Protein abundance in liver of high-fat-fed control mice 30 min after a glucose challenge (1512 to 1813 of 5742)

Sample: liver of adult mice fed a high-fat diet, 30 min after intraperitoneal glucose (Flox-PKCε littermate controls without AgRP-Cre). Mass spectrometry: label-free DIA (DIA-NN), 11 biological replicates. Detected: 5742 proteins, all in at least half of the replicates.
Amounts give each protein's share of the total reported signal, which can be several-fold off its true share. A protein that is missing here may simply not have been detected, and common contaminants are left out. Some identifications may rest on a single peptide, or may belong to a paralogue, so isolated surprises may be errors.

| rank | symbol | amount (ppm) |
| --- | --- | --- |
| 1512 | Sct | 67 |
| 1513 | G3bp2 | 67 |
| 1514 | Aqp9 | 67 |
| 1515 | Coq7 | 67 |
| 1516 | Hsd3b5 | 67 |
| 1517 | Nmt1 | 67 |
| 1518 | Napa | 66 |
| 1519 | Pdk1 | 66 |
| 1520 | Tra2b | 66 |
| 1521 | Abhd11 | 66 |
| 1522 | Cops4 | 66 |
| 1523 | Nudt12 | 66 |
| 1524 | Coa3 | 66 |
| 1525 | Mrpl58 | 66 |
| 1526 | Sephs1 | 66 |
| 1527 | Timm17b | 66 |
| 1528 | Cyp4f14 | 66 |
| 1529 | Ptpa | 66 |
| 1530 | Spcs3 | 66 |
| 1531 | Czib | 66 |
| 1532 | Denr | 66 |
| 1533 | Ctnnb1 | 65 |
| 1534 | Ppm1a | 65 |
| 1535 | Man2a1 | 65 |
| 1536 | Lcat | 65 |
| 1537 | Septin7 | 65 |
| 1538 | Fubp1 | 65 |
| 1539 | Iscu | 65 |
| 1540 | Myo1b | 65 |
| 1541 | Sorbs2 | 65 |
| 1542 | Myo1c | 65 |
| 1543 | Eva1a | 65 |
| 1544 | Adh4 | 64 |
| 1545 | Cmas | 64 |
| 1546 | Tmem126a | 64 |
| 1547 | Sec24d | 64 |
| 1548 | Hsph1 | 64 |
| 1549 | Hnrnpul2 | 64 |
| 1550 | Hspb1 | 64 |
| 1551 | Gart | 64 |
| 1552 | Ndufa1 | 64 |
| 1553 | Ap1m1 | 64 |
| 1554 | Mtfp1 | 64 |
| 1555 | Hbat1 | 64 |
| 1556 | Clec3b | 64 |
| 1557 | Slc25a21 | 64 |
| 1558 | Cse1l | 64 |
| 1559 | Sgpl1 | 64 |
| 1560 | Hsd3b7 | 64 |
| 1561 | Jchain | 64 |
| 1562 | Ufl1 | 63 |
| 1563 | Wasf2 | 63 |
| 1564 | Col4a2 | 63 |
| 1565 | Hmbs | 63 |
| 1566 | Ap2s1 | 63 |
| 1567 | Nploc4 | 63 |
| 1568 | Rdh16f2 | 63 |
| 1569 | Pex6 | 63 |
| 1570 | Dhrs11 | 63 |
| 1571 | Ehd1 | 63 |
| 1572 | Abracl | 63 |
| 1573 | Gdi1 | 63 |
| 1574 | Ptrh2 | 63 |
| 1575 | Sts | 63 |
| 1576 | Prpsap1 | 62 |
| 1577 | Akap1 | 62 |
| 1578 | Supv3l1 | 62 |
| 1579 | Nfs1 | 62 |
| 1580 | Akr1e2 | 62 |
| 1581 | Dtd2 | 62 |
| 1582 | Mocs2 | 62 |
| 1583 | Sec16a | 62 |
| 1584 | Ugt3a1 | 62 |
| 1585 | Arl6ip5 | 62 |
| 1586 | Epb41 | 62 |
| 1587 | Tsg101 | 62 |
| 1588 | Mrps34 | 62 |
| 1589 | Mrc1 | 62 |
| 1590 | Dhcr24 | 62 |
| 1591 | Lrpap1 | 62 |
| 1592 | Phyhd1 | 61 |
| 1593 | Flad1 | 61 |
| 1594 | Bcl2l13 | 61 |
| 1595 | Abca6 | 61 |
| 1596 | Prelp | 61 |
| 1597 | Dnm3 | 61 |
| 1598 | Srprb | 61 |
| 1599 | Cutc | 61 |
| 1600 | Prpf19 | 61 |
| 1601 | Memo1 | 61 |
| 1602 | Gmfb | 61 |
| 1603 | Gnai2 | 61 |
| 1604 | Vma21 | 61 |
| 1605 | Sult1b1 | 61 |
| 1606 | Acot8 | 61 |
| 1607 | Mapkapk2 | 60 |
| 1608 | Apip | 60 |
| 1609 | Snx9 | 60 |
| 1610 | H2ax | 60 |
| 1611 | Esyt1 | 60 |
| 1612 | Ostf1 | 60 |
| 1613 | Srrt | 60 |
| 1614 | Tpk1 | 60 |
| 1615 | Hmgn5 | 60 |
| 1616 | Slc22a18 | 60 |
| 1617 | Eea1 | 60 |
| 1618 | Dazap1 | 60 |
| 1619 | Ap1g1 | 60 |
| 1620 | Vps25 | 60 |
| 1621 | Lmnb2 | 60 |
| 1622 | Kif13b | 60 |
| 1623 | Snrnp200 | 60 |
| 1624 | Ghitm | 60 |
| 1625 | Strap | 60 |
| 1626 | Dpm1 | 60 |
| 1627 | Cyp2c68 | 59 |
| 1628 | Rbpms | 59 |
| 1629 | Des | 59 |
| 1630 | Abcf1 | 59 |
| 1631 | Pla2g12b | 59 |
| 1632 | Dnajb4 | 59 |
| 1633 | Hdhd5 | 59 |
| 1634 | Scfd1 | 59 |
| 1635 | Kctd12 | 59 |
| 1636 | Aimp2 | 59 |
| 1637 | Tmed4 | 59 |
| 1638 | Gusb | 59 |
| 1639 | Nudt21 | 59 |
| 1640 | Col6a2 | 59 |
| 1641 | Tmod3 | 59 |
| 1642 | Atxn2 | 58 |
| 1643 | Stom | 58 |
| 1644 | Snap23 | 58 |
| 1645 | Isoc2b | 58 |
| 1646 | Ca8 | 58 |
| 1647 | Coro1c | 58 |
| 1648 | Arpc1a | 58 |
| 1649 | Hp1bp3 | 58 |
| 1650 | Hmox2 | 58 |
| 1651 | Gcn1 | 58 |
| 1652 | Pfdn1 | 58 |
| 1653 | Cuta | 58 |
| 1654 | Cpped1 | 58 |
| 1655 | Vps26b | 58 |
| 1656 | 2810459M11Rik | 58 |
| 1657 | Slc25a17 | 58 |
| 1658 | Arpc1b | 58 |
| 1659 | Gpx4 | 58 |
| 1660 | Rabggta | 58 |
| 1661 | Scpep1 | 58 |
| 1662 | Rab8a | 57 |
| 1663 | Arfgap2 | 57 |
| 1664 | Gstm4 | 57 |
| 1665 | Anxa11 | 57 |
| 1666 | Gm4951 | 57 |
| 1667 | Serpinf2 | 57 |
| 1668 | Gnb1 | 57 |
| 1669 | Slirp | 57 |
| 1670 | Dap | 57 |
| 1671 | Tmem30a | 57 |
| 1672 | Nudt5 | 57 |
| 1673 | Cops3 | 57 |
| 1674 | Ciapin1 | 57 |
| 1675 | Slc25a42 | 57 |
| 1676 | Th | 57 |
| 1677 | Bche | 57 |
| 1678 | Afdn | 57 |
| 1679 | Ctsf | 57 |
| 1680 | Mfn2 | 57 |
| 1681 | Hspa4l | 57 |
| 1682 | Cisd3 | 57 |
| 1683 | Nap1l4 | 57 |
| 1684 | Dpp7 | 57 |
| 1685 | Chpt1 | 56 |
| 1686 | Tm7sf2 | 56 |
| 1687 | Apex1 | 56 |
| 1688 | Tapbp | 56 |
| 1689 | Tsfm | 56 |
| 1690 | Cryl1 | 56 |
| 1691 | Top1 | 56 |
| 1692 | Eif3i | 56 |
| 1693 | Ugt1a5 | 56 |
| 1694 | Emc7 | 56 |
| 1695 | Mtap | 56 |
| 1696 | Abcb4 | 56 |
| 1697 | Dhrs7 | 56 |
| 1698 | Ncln | 56 |
| 1699 | Acsf3 | 56 |
| 1700 | Sec62 | 56 |
| 1701 | Plbd2 | 56 |
| 1702 | Mbl1 | 56 |
| 1703 | Rab6a | 56 |
| 1704 | Idi1 | 56 |
| 1705 | Sptbn2 | 56 |
| 1706 | Dcaf11 | 55 |
| 1707 | Ptges2 | 55 |
| 1708 | Sc5d | 55 |
| 1709 | Hnrnpr | 55 |
| 1710 | Coq6 | 55 |
| 1711 | Chmp4b | 55 |
| 1712 | Gimap4 | 55 |
| 1713 | Mrpl40 | 55 |
| 1714 | Rdh16 | 55 |
| 1715 | Acot3 | 55 |
| 1716 | Lin7c | 55 |
| 1717 | Isca2 | 55 |
| 1718 | Rpl37a | 55 |
| 1719 | Minar2 | 55 |
| 1720 | Ecm1 | 54 |
| 1721 | Gar1 | 54 |
| 1722 | Optn | 54 |
| 1723 | Lyrm4 | 54 |
| 1724 | Them4 | 54 |
| 1725 | Creld2 | 54 |
| 1726 | Azgp1 | 54 |
| 1727 | Slc26a1 | 54 |
| 1728 | Dmd | 54 |
| 1729 | Cd81 | 54 |
| 1730 | Csde1 | 54 |
| 1731 | Rpl13a | 54 |
| 1732 | Rap1b | 54 |
| 1733 | Naglu | 53 |
| 1734 | Sf1 | 53 |
| 1735 | Grsf1 | 53 |
| 1736 | Erh | 53 |
| 1737 | Dhrs7b | 53 |
| 1738 | Gps1 | 53 |
| 1739 | Emc2 | 53 |
| 1740 | Eloc | 53 |
| 1741 | Emc10 | 53 |
| 1742 | Slc16a1 | 53 |
| 1743 | Gsn | 53 |
| 1744 | Chkb | 53 |
| 1745 | Nap1l1 | 53 |
| 1746 | Ptpn6 | 53 |
| 1747 | Ccdc25 | 53 |
| 1748 | Umps | 52 |
| 1749 | Mrps36 | 52 |
| 1750 | Picalm | 52 |
| 1751 | Fam98c | 52 |
| 1752 | Eny2 | 52 |
| 1753 | Slc22a1 | 52 |
| 1754 | Map2k1 | 52 |
| 1755 | Psmb9 | 52 |
| 1756 | Trappc3 | 52 |
| 1757 | Tm9sf4 | 52 |
| 1758 | Fkbp11 | 52 |
| 1759 | Recql5 | 52 |
| 1760 | Epb41l2 | 52 |
| 1761 | Cast | 52 |
| 1762 | Cad | 52 |
| 1763 | Cyp51a1 | 52 |
| 1764 | Ptbp3 | 52 |
| 1765 | Pfkfb1 | 52 |
| 1766 | Ckb | 52 |
| 1767 | Api5 | 51 |
| 1768 | Fam210a | 51 |
| 1769 | Ppbp | 51 |
| 1770 | Alg5 | 51 |
| 1771 | FAM120A | 51 |
| 1772 | Sgta | 51 |
| 1773 | Pepd | 51 |
| 1774 | Pdk2 | 51 |
| 1775 | Inpp1 | 51 |
| 1776 | Tsn | 51 |
| 1777 | S100a10 | 51 |
| 1778 | Rtn4 | 51 |
| 1779 | Son | 51 |
| 1780 | Sbds | 51 |
| 1781 | Tor1aip2 | 51 |
| 1782 | Prrc2c | 51 |
| 1783 | Pitrm1 | 50 |
| 1784 | Purb | 50 |
| 1785 | Sra1 | 50 |
| 1786 | Man2b1 | 50 |
| 1787 | Hdgfl2 | 50 |
| 1788 | Hsd3b1 | 50 |
| 1789 | Cdipt | 50 |
| 1790 | Ilf2 | 50 |
| 1791 | Pex16 | 50 |
| 1792 | Ncor1 | 50 |
| 1793 | Sult1c2 | 50 |
| 1794 | Cxadr | 50 |
| 1795 | Chmp2a | 50 |
| 1796 | Eif4g2 | 50 |
| 1797 | Atp6v1b2 | 50 |
| 1798 | Serpina1e | 50 |
| 1799 | Magt1 | 50 |
| 1800 | Tma7 | 50 |
| 1801 | Sdf2l1 | 50 |
| 1802 | Hsd17b7 | 50 |
| 1803 | Ppp2r5a | 50 |
| 1804 | Myh11 | 50 |
| 1805 | Hnrnpa0 | 50 |
| 1806 | Cacybp | 50 |
| 1807 | Igh | 50 |
| 1808 | Nubpl | 50 |
| 1809 | Steap4 | 49 |
| 1810 | Naa15 | 49 |
| 1811 | Itih1 | 49 |
| 1812 | Vkorc1l1 | 49 |
| 1813 | Xpnpep1 | 49 |